**IQGAP2, IQ motif containing GTPase activating protein 2 in Bos taurus**

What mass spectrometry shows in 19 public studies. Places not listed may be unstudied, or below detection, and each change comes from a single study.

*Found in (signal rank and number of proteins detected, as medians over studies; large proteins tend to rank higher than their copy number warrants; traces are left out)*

8-12 cell embryo; no. 96 of 1600 (1 study)
kidney; no. 200 of 5200 (1 study)
4-6 cell embryo; no. 120 of 1600 (1 study)
blastocyst; no. 150 of 2200 (2 studies, 72 to 220)
embryo; no. 170 of 1700 (1 study)
submandibular gland; no. 370 of 3100 (1 study)
peripheral blood lymphocytes; no. 420 of 1900 (1 study)
rumen epithelium; no. 570 of 3000 (1 study)
milk somatic cells; no. 430 of 1500 (1 study)
sperm; no. 600 of 1700 (3 studies, 580 to 920)
arcuate nucleus; no. 1000 of 4300 (1 study)
testis; no. 1300 of 4400 (1 study)
anterior pituitary; no. 1200 of 3800 (1 study)
MDBK cells; no. 1400 of 3100 (1 study)
MDBK cells (Bos taurus with Caprine alphaherpesvirus 1); no. 1500 of 3100 (1 study)

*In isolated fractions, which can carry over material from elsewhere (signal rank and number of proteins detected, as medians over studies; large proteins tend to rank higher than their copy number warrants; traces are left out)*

BL20 cells, extracellular vesicles (Bos taurus with Theileria annulata); no. 33 of 810 (1 study)
liver, membranes; no. 67 of 1000 (1 study)
seminal plasma, extracellular vesicles; no. 240 of 1800 (1 study)
uterine fluid, extracellular vesicles; no. 550 of 2100 (1 study)

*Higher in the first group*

estrous cycle day 8-12 vs day 5-7, in corpus luteum of German Fleckvieh dairy cows: 1.9x (n=8)

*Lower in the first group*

high plane of nutrition vs moderate plane of nutrition, in anterior pituitary gland of 21-week-old Angus heifer calves: 1.5x (n=12)
estrous cycle day >18 vs day 13-17 (regression), in corpus luteum of German Fleckvieh dairy cows: 2.7x (n=8)